== Ig-like domain-containing protein (A0A286ZSX6), Sus scrofa ==

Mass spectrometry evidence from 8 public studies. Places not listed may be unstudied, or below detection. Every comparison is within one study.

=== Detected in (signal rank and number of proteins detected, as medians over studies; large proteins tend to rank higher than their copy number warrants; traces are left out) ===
  glomerulus: no. 23 of 1400 (1 study)
  ileal contents: no. 170 of 270 (1 study)
  cerebrospinal fluid: no. 280 of 740 (1 study)
  lung: no. 2100 of 6100 (1 study)

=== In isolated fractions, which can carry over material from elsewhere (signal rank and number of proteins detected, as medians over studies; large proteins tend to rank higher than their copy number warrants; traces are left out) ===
  esophagus, decellularized extracellular matrix: no. 4 of 93 (1 study)
  small intestine, decellularized extracellular matrix: no. 69 of 730 (1 study)
  blood plasma, depleted of abundant proteins: no. 72 of 620 (2 studies, 19 to 120)
  stomach, decellularized extracellular matrix: no. 160 of 660 (1 study)

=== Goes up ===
  240 days vs 60 days of age — backfat of Ningxiang barrow pigs — 1.4× (n=3)